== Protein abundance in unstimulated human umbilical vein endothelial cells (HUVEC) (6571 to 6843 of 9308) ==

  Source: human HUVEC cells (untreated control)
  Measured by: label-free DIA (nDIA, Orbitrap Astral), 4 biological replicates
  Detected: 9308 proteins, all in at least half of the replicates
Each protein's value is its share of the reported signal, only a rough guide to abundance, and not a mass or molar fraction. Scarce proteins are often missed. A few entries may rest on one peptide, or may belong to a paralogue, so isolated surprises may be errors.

Rank,Gene name,Protein name,Share (ppm),Detected in
6571,NAGPA,N-acetylglucosamine-1-phosphodiester alpha-N-acetylglucosaminidase,8.8,4/4
6572,CWF19L2,CWF19-like protein 2,8.8,4/4
6573,SNIP1,Smad nuclear-interacting protein 1,8.8,4/4
6574,FZD6,Frizzled-6,8.8,4/4
6575,WWC2,Protein WWC2,8.8,4/4
6576,NR2C2,Nuclear receptor subfamily 2 group C member 2,8.8,4/4
6577,DPH6,Diphthine--ammonia ligase,8.8,4/4
6578,TRIM38,E3 ubiquitin-protein ligase TRIM38,8.8,4/4
6579,CHAF1A,Chromatin assembly factor 1 subunit A,8.8,4/4
6580,PRXL2C,Peroxiredoxin-like 2C,8.8,4/4
6581,ALG6,"Dolichyl pyrophosphate Man9GlcNAc2 alpha-1,3-glucosyltransferase",8.8,4/4
6582,KDM5D,Lysine-specific demethylase 5D,8.8,4/4
6583,PHF21A,PHD finger protein 21A,8.8,4/4
6584,AURKC,Aurora kinase C,8.8,4/4
6585,NLRP2,"NACHT, LRR and PYD domains-containing protein 2",8.8,4/4
6586,ATF7,Cyclic AMP-dependent transcription factor ATF-7,8.8,4/4
6587,SLC5A6,Sodium-dependent multivitamin transporter,8.7,4/4
6588,JMJD1C,Probable JmjC domain-containing histone demethylation protein 2C,8.7,4/4
6589,SLC39A3,Zinc transporter ZIP3,8.7,4/4
6590,HID1,Protein HID1,8.7,4/4
6591,BNIP3,BCL2/adenovirus E1B 19 kDa protein-interacting protein 3,8.7,4/4
6592,EGFL7,Epidermal growth factor-like protein 7,8.7,4/4
6593,RPAIN,RPA-interacting protein,8.7,4/4
6594,S1PR3,Sphingosine 1-phosphate receptor 3,8.7,4/4
6595,SPHK1,Sphingosine kinase 1,8.7,4/4
6596,AP3M2,AP-3 complex subunit mu-2,8.7,4/4
6597,LIMCH1,LIM and calponin homology domains-containing protein 1,8.7,4/4
6598,SERINC5,Serine incorporator 5,8.7,3/4
6599,MED8,Mediator of RNA polymerase II transcription subunit 8,8.7,4/4
6600,FHIP1B,FHF complex subunit HOOK-interacting protein 1B,8.7,4/4
6601,RUNX1,Runt-related transcription factor 1,8.7,4/4
6602,GDE1,Glycerophosphodiester phosphodiesterase 1,8.7,4/4
6603,LDB1,LIM domain-binding protein 1,8.7,4/4
6604,TMEM231,Transmembrane protein 231,8.7,4/4
6605,TM4SF1,Transmembrane 4 L6 family member 1,8.7,4/4
6606,FAM98C,Protein FAM98C,8.6,4/4
6607,PANK3,Pantothenate kinase 3,8.6,4/4
6608,DDHD1,Phospholipase DDHD1,8.6,4/4
6609,CHN1,N-chimaerin,8.6,4/4
6610,BCKDHB,"2-oxoisovalerate dehydrogenase subunit beta, mitochondrial",8.6,4/4
6611,APC,Adenomatous polyposis coli protein,8.6,4/4
6612,CARD6,Caspase recruitment domain-containing protein 6,8.6,4/4
6613,DAPK1,Death-associated protein kinase 1,8.6,4/4
6614,RND3,Rho-related GTP-binding protein RhoE,8.6,4/4
6615,TPST1,Protein-tyrosine sulfotransferase 1,8.6,4/4
6616,NCOA3,Nuclear receptor coactivator 3,8.6,4/4
6617,BLOC1S5,Biogenesis of lysosome-related organelles complex 1 subunit 5,8.6,4/4
6618,BAD,Bcl2-associated agonist of cell death,8.6,4/4
6619,TECPR1,Tectonin beta-propeller repeat-containing protein 1,8.6,4/4
6620,FRMD4A,FERM domain-containing protein 4A,8.6,4/4
6621,PHLDA3,Pleckstrin homology-like domain family A member 3,8.6,4/4
6622,SUSD5,Sushi domain-containing protein 5,8.6,4/4
6623,NRK,Nik-related protein kinase,8.6,4/4
6624,TLK2,Serine/threonine-protein kinase tousled-like 2,8.6,4/4
6625,GIGYF1,GRB10-interacting GYF protein 1,8.6,4/4
6626,ABL1,Tyrosine-protein kinase ABL1,8.6,4/4
6627,LIMK1,LIM domain kinase 1,8.6,4/4
6628,ZFAND2B,AN1-type zinc finger protein 2B,8.6,4/4
6629,OSTM1,Osteopetrosis-associated transmembrane protein 1,8.6,4/4
6630,LGALSL,Galectin-related protein,8.6,4/4
6631,PHACTR2,Phosphatase and actin regulator 2,8.6,4/4
6632,PCMTD1,Protein-L-isoaspartate O-methyltransferase domain-containing protein 1,8.6,4/4
6633,PAN2,PAN2-PAN3 deadenylation complex catalytic subunit PAN2,8.6,4/4
6634,SNX14,Sorting nexin-14,8.6,4/4
6635,GLCCI1,Glucocorticoid-induced transcript 1 protein,8.6,4/4
6636,ZNF281,Zinc finger protein 281,8.5,4/4
6637,CEP135,Centrosomal protein of 135 kDa,8.5,4/4
6638,SNX30,Sorting nexin-30,8.5,4/4
6639,LRIF1,Ligand-dependent nuclear receptor-interacting factor 1,8.5,4/4
6640,PIK3CG,"Phosphatidylinositol 4,5-bisphosphate 3-kinase catalytic subunit gamma isoform",8.5,4/4
6641,DGKH,Diacylglycerol kinase eta,8.5,4/4
6642,DNAJB14,DnaJ homolog subfamily B member 14,8.5,4/4
6643,PLEK2,Pleckstrin-2,8.5,4/4
6644,CDC42EP3,Cdc42 effector protein 3,8.5,4/4
6645,C9orf72,Guanine nucleotide exchange factor C9orf72,8.5,4/4
6646,TBP,TATA-box-binding protein,8.5,4/4
6647,ANKRD27,Ankyrin repeat domain-containing protein 27,8.5,4/4
6648,ZBTB43,Zinc finger and BTB domain-containing protein 43,8.5,4/4
6649,LYRM2,LYR motif-containing protein 2,8.5,4/4
6650,MCUR1,Mitochondrial calcium uniporter regulator 1,8.5,4/4
6651,NYNRIN,Protein NYNRIN,8.5,4/4
6652,SLC30A6,Zinc transporter 6,8.5,4/4
6653,C11orf96,Uncharacterized protein C11orf96,8.5,4/4
6654,BANP,Protein BANP,8.5,4/4
6655,SPRYD3,SPRY domain-containing protein 3,8.5,4/4
6656,RAPGEF3,Rap guanine nucleotide exchange factor 3,8.5,4/4
6657,FBXW11,F-box/WD repeat-containing protein 11,8.5,4/4
6658,MARF1,Meiosis regulator and mRNA stability factor 1,8.5,4/4
6659,ZNF384,Zinc finger protein 384,8.5,4/4
6660,TARBP1,tRNA (guanosine(18)-2'-O)-methyltransferase TARBP1,8.5,4/4
6661,TAF6,Transcription initiation factor TFIID subunit 6,8.4,4/4
6662,HABP4,Intracellular hyaluronan-binding protein 4,8.4,4/4
6663,PXK,PX domain-containing protein kinase-like protein,8.4,4/4
6664,SLC39A11,Zinc transporter ZIP11,8.4,4/4
6665,FLRT2,Leucine-rich repeat transmembrane protein FLRT2,8.4,4/4
6666,TEFM,"Transcription elongation factor, mitochondrial",8.4,4/4
6667,CCDC141,Coiled-coil domain-containing protein 141,8.4,4/4
6668,NCR3LG1,Natural cytotoxicity triggering receptor 3 ligand 1,8.4,4/4
6669,TAGAP,T-cell activation Rho GTPase-activating protein,8.4,3/4
6670,PYROXD1,Pyridine nucleotide-disulfide oxidoreductase domain-containing protein 1,8.4,4/4
6671,PPP2R5B,Serine/threonine-protein phosphatase 2A 56 kDa regulatory subunit beta isoform,8.4,4/4
6672,RPAP2,Putative RNA polymerase II subunit B1 CTD phosphatase RPAP2,8.4,4/4
6673,DCBLD1,"Discoidin, CUB and LCCL domain-containing protein 1",8.4,4/4
6674,SARM1,NAD(+) hydrolase SARM1,8.4,4/4
6675,MFSD9,Major facilitator superfamily domain-containing protein 9,8.4,4/4
6676,PRKX,cAMP-dependent protein kinase catalytic subunit PRKX,8.4,4/4
6677,GINS1,DNA replication complex GINS protein PSF1,8.4,4/4
6678,SMAD5,Mothers against decapentaplegic homolog 5,8.4,4/4
6679,SMG7,Nonsense-mediated mRNA decay factor SMG7,8.4,4/4
6680,ATF6,Cyclic AMP-dependent transcription factor ATF-6 alpha,8.4,4/4
6681,DENND11,DENN domain-containing protein 11,8.4,4/4
6682,RASSF8,Ras association domain-containing protein 8,8.4,4/4
6683,KDM1B,Lysine-specific histone demethylase 2,8.4,4/4
6684,HAUS1,HAUS augmin-like complex subunit 1,8.4,4/4
6685,BTN2A1,Butyrophilin subfamily 2 member A1,8.4,4/4
6686,SH3BP5L,SH3 domain-binding protein 5-like,8.4,4/4
6687,LAPTM5,Lysosomal-associated transmembrane protein 5,8.4,4/4
6688,NCAM1,Neural cell adhesion molecule 1,8.3,3/4
6689,SIN3B,Paired amphipathic helix protein Sin3b,8.3,4/4
6690,ARMH3,Armadillo-like helical domain-containing protein 3,8.3,4/4
6691,H3C15,Histone H3.2,8.3,4/4
6692,TRAM2,Translocating chain-associated membrane protein 2,8.3,4/4
6693,UBR3,E3 ubiquitin-protein ligase UBR3,8.3,4/4
6694,POLR2F,"DNA-directed RNA polymerases I, II, and III subunit RPABC2",8.3,4/4
6695,MALT1,Mucosa-associated lymphoid tissue lymphoma translocation protein 1,8.3,4/4
6696,TMCO3,Transmembrane and coiled-coil domain-containing protein 3,8.3,4/4
6697,ROR1,Inactive tyrosine-protein kinase transmembrane receptor ROR1,8.3,4/4
6698,PCGF3,Polycomb group RING finger protein 3,8.3,2/4
6699,ARHGAP24,Rho GTPase-activating protein 24,8.3,4/4
6700,C19orf12,Protein C19orf12,8.3,4/4
6701,SRGAP1,SLIT-ROBO Rho GTPase-activating protein 1,8.3,4/4
6702,PNPLA4,Patatin-like phospholipase domain-containing protein 4,8.3,4/4
6703,TAPT1,Transmembrane anterior posterior transformation protein 1 homolog,8.3,4/4
6704,TECPR2,Tectonin beta-propeller repeat-containing protein 2,8.3,4/4
6705,POLE,DNA polymerase epsilon catalytic subunit A,8.3,4/4
6706,FEM1B,Protein fem-1 homolog B,8.3,4/4
6707,DRAM2,DNA damage-regulated autophagy modulator protein 2,8.3,4/4
6708,PM20D2,Xaa-Arg dipeptidase,8.3,4/4
6709,EPHX4,Epoxide hydrolase 4,8.2,4/4
6710,KAT5,Histone acetyltransferase KAT5,8.2,4/4
6711,TTF2,Transcription termination factor 2,8.2,4/4
6712,TAF6L,TAF6-like RNA polymerase II p300/CBP-associated factor-associated factor 65 kDa subunit 6L,8.2,4/4
6713,GTF2H5,General transcription factor IIH subunit 5,8.2,4/4
6714,DPP8,Dipeptidyl peptidase 8,8.2,4/4
6715,TGIF1,Homeobox protein TGIF1,8.2,4/4
6716,TRPC4AP,Short transient receptor potential channel 4-associated protein,8.2,4/4
6717,TSC22D2,TSC22 domain family protein 2,8.2,4/4
6718,USP38,Ubiquitin carboxyl-terminal hydrolase 38,8.2,4/4
6719,FAM174B,Membrane protein FAM174B,8.2,4/4
6720,TIE1,Tyrosine-protein kinase receptor Tie-1,8.2,4/4
6721,USP36,Ubiquitin carboxyl-terminal hydrolase 36,8.2,4/4
6722,ANKRD54,Ankyrin repeat domain-containing protein 54,8.2,4/4
6723,VEZT,Vezatin,8.2,4/4
6724,DNMT3A,DNA (cytosine-5)-methyltransferase 3A,8.2,4/4
6725,B4GALT3,"Beta-1,4-galactosyltransferase 3",8.2,4/4
6726,FARP2,"FERM, ARHGEF and pleckstrin domain-containing protein 2",8.2,4/4
6727,DAGLB,Diacylglycerol lipase-beta,8.2,4/4
6728,MED27,Mediator of RNA polymerase II transcription subunit 27,8.2,4/4
6729,KLHL5,Kelch-like protein 5,8.2,4/4
6730,FAT1,Protocadherin Fat 1,8.2,4/4
6731,POMGNT1,"Protein O-linked-mannose beta-1,2-N-acetylglucosaminyltransferase 1",8.1,4/4
6732,ASB3,Ankyrin repeat and SOCS box protein 3,8.1,4/4
6733,LBH,Protein LBH,8.1,4/4
6734,IRF9,Interferon regulatory factor 9,8.1,4/4
6735,ETS1,Protein C-ets-1,8.1,4/4
6736,LARP1B,La-related protein 1B,8.1,4/4
6737,ZDHHC3,Palmitoyltransferase ZDHHC3,8.1,4/4
6738,EXOG,"Nuclease EXOG, mitochondrial",8.1,4/4
6739,UNC93B1,Protein unc-93 homolog B1,8.1,4/4
6740,CPTP,Ceramide-1-phosphate transfer protein,8.1,4/4
6741,PLCG2,"1-phosphatidylinositol 4,5-bisphosphate phosphodiesterase gamma-2",8.1,4/4
6742,ORC1,Origin recognition complex subunit 1,8.1,4/4
6743,CDC42SE2,CDC42 small effector protein 2,8.1,4/4
6744,PPP1R37,Protein phosphatase 1 regulatory subunit 37,8.1,4/4
6745,LRRIQ3,Leucine-rich repeat and IQ domain-containing protein 3,8.1,4/4
6746,TEX30,Testis-expressed protein 30,8.1,4/4
6747,NUDT15,Nucleotide triphosphate diphosphatase NUDT15,8.1,4/4
6748,VAMP4,Vesicle-associated membrane protein 4,8.1,4/4
6749,SFXN2,Sideroflexin-2,8.1,4/4
6750,ARID4B,AT-rich interactive domain-containing protein 4B,8.1,4/4
6751,PCIF1,mRNA (2'-O-methyladenosine-N(6)-)-methyltransferase,8.1,4/4
6752,PRKAB2,5'-AMP-activated protein kinase subunit beta-2,8.1,4/4
6753,EGFR,Epidermal growth factor receptor,8.1,4/4
6754,IFT122,Intraflagellar transport protein 122 homolog,8,4/4
6755,SEC14L1,SEC14-like protein 1,8,4/4
6756,PXMP4,Peroxisomal membrane protein 4,8,4/4
6757,CD274,Programmed cell death 1 ligand 1,8,4/4
6758,CHEK2,Serine/threonine-protein kinase Chk2,8,4/4
6759,METTL25B,Methyltransferase-like protein 25B,8,4/4
6760,C2orf69,Mitochondrial protein C2orf69,8,4/4
6761,VWA5A,von Willebrand factor A domain-containing protein 5A,8,4/4
6762,GPATCH3,G patch domain-containing protein 3,8,4/4
6763,FRS2,Fibroblast growth factor receptor substrate 2,8,4/4
6764,HHEX,Hematopoietically-expressed homeobox protein HHEX,8,4/4
6765,CCNL1,Cyclin-L1,8,4/4
6766,GASK1B,Golgi-associated kinase 1B,8,4/4
6767,BRD2,Bromodomain-containing protein 2,8,4/4
6768,PARP2,Poly [ADP-ribose] polymerase 2,8,4/4
6769,NCAPH2,Condensin-2 complex subunit H2,8,2/4
6770,SLC25A16,Solute carrier family 25 member 16,8,4/4
6771,GSTA4,Glutathione S-transferase A4,8,4/4
6772,TRMT13,tRNA:m(4)X modification enzyme TRM13 homolog,8,4/4
6773,ARHGAP21,Rho GTPase-activating protein 21,8,4/4
6774,SH3TC1,SH3 domain and tetratricopeptide repeat-containing protein 1,8,4/4
6775,PLEKHG2,Pleckstrin homology domain-containing family G member 2,8,4/4
6776,RFLNA,Refilin-A,8,4/4
6777,SHISA4,Protein shisa-4,7.9,4/4
6778,ABCA3,Phospholipid-transporting ATPase ABCA3,7.9,4/4
6779,ATF6B,Cyclic AMP-dependent transcription factor ATF-6 beta,7.9,4/4
6780,OR6N2,Olfactory receptor 6N2,7.9,4/4
6781,AP4M1,AP-4 complex subunit mu-1,7.9,4/4
6782,KDM4B,Lysine-specific demethylase 4B,7.9,4/4
6783,BCL9L,B-cell CLL/lymphoma 9-like protein,7.9,4/4
6784,DYNLT2B,Dynein light chain Tctex-type protein 2B,7.9,4/4
6785,ARHGAP23,Rho GTPase-activating protein 23,7.9,4/4
6786,FBXL6,F-box/LRR-repeat protein 6,7.9,4/4
6787,RAB2B,Ras-related protein Rab-2B,7.9,4/4
6788,ELF2,ETS-related transcription factor Elf-2,7.9,4/4
6789,SUPT7L,STAGA complex 65 subunit gamma,7.9,4/4
6790,SECISBP2L,Selenocysteine insertion sequence-binding protein 2-like,7.9,4/4
6791,RGN,Regucalcin,7.9,4/4
6792,ART4,Ecto-ADP-ribosyltransferase 4,7.9,4/4
6793,C18orf21,UPF0711 protein C18orf21,7.9,4/4
6794,SESN2,Sestrin-2,7.9,4/4
6795,MMADHC,Cobalamin trafficking protein CblD,7.9,4/4
6796,IFI27L2,Interferon alpha-inducible protein 27-like protein 2,7.9,4/4
6797,CDKN2AIPNL,CDKN2AIP N-terminal-like protein,7.9,4/4
6798,TRIM13,E3 ubiquitin-protein ligase TRIM13,7.9,4/4
6799,IFT172,Intraflagellar transport protein 172 homolog,7.9,4/4
6800,SDHC,"Succinate dehydrogenase cytochrome b560 subunit, mitochondrial",7.9,4/4
6801,AHR,Aryl hydrocarbon receptor,7.9,4/4
6802,BMPR2,Bone morphogenetic protein receptor type-2,7.8,4/4
6803,PSMG4,Proteasome assembly chaperone 4,7.8,4/4
6804,FBXO4,F-box only protein 4,7.8,4/4
6805,FAM241A,Uncharacterized protein FAM241A,7.8,4/4
6806,PATZ1,"POZ-, AT hook-, and zinc finger-containing protein 1",7.8,4/4
6807,TPBG,Trophoblast glycoprotein,7.8,4/4
6808,ROGDI,Protein rogdi homolog,7.8,4/4
6809,PEAR1,Platelet endothelial aggregation receptor 1,7.8,4/4
6810,RHBDF1,Inactive rhomboid protein 1,7.8,4/4
6811,EEF1AKMT4,EEF1A lysine methyltransferase 4,7.8,4/4
6812,MUL1,Mitochondrial ubiquitin ligase activator of NFKB 1,7.8,4/4
6813,TDRKH,Tudor and KH domain-containing protein,7.8,4/4
6814,FOXP4,Forkhead box protein P4,7.8,4/4
6815,EFNB1,Ephrin-B1,7.8,4/4
6816,RPS6KA5,Ribosomal protein S6 kinase alpha-5,7.8,4/4
6817,ACAD10,Acyl-CoA dehydrogenase family member 10,7.8,4/4
6818,STRADA,STE20-related kinase adapter protein alpha,7.8,4/4
6819,ADAMTS13,A disintegrin and metalloproteinase with thrombospondin motifs 13,7.8,4/4
6820,SSH2,Protein phosphatase Slingshot homolog 2,7.8,4/4
6821,GATC,"Glutamyl-tRNA(Gln) amidotransferase subunit C, mitochondrial",7.8,4/4
6822,MAP2K5,Dual specificity mitogen-activated protein kinase kinase 5,7.8,4/4
6823,RAD1,Cell cycle checkpoint protein RAD1,7.8,4/4
6824,SEPSECS,O-phosphoseryl-tRNA(Sec) selenium transferase,7.8,4/4
6825,GTPBP8,GTP-binding protein 8,7.8,4/4
6826,KDM5C,Lysine-specific demethylase 5C,7.8,4/4
6827,NARF,Nuclear prelamin A recognition factor,7.8,4/4
6828,MTO1,"5-taurinomethyluridine-[tRNA] synthase subunit MTO1, mitochondrial",7.8,4/4
6829,ZBTB7A,Zinc finger and BTB domain-containing protein 7A,7.8,4/4
6830,RSBN1,Lysine-specific demethylase 9,7.8,4/4
6831,CCDC80,Coiled-coil domain-containing protein 80,7.7,4/4
6832,PMF1,Polyamine-modulated factor 1,7.7,4/4
6833,KIF22,Kinesin-like protein KIF22,7.7,4/4
6834,MFSD5,Molybdate-anion transporter,7.7,4/4
6835,TULP3,Tubby-related protein 3,7.7,4/4
6836,SMYD2,N-lysine methyltransferase SMYD2,7.7,4/4
6837,CBR4,3-oxoacyl-[acyl-carrier-protein] reductase,7.7,4/4
6838,DNTTIP1,Deoxynucleotidyltransferase terminal-interacting protein 1,7.7,4/4
6839,PRKD3,Serine/threonine-protein kinase D3,7.7,4/4
6840,HELLS,Lymphoid-specific helicase,7.7,4/4
6841,CDK11A,Cyclin-dependent kinase 11A,7.7,4/4
6842,HUS1,Checkpoint protein HUS1,7.7,4/4
6843,GFOD2,Glucose-fructose oxidoreductase domain-containing protein 2,7.7,4/4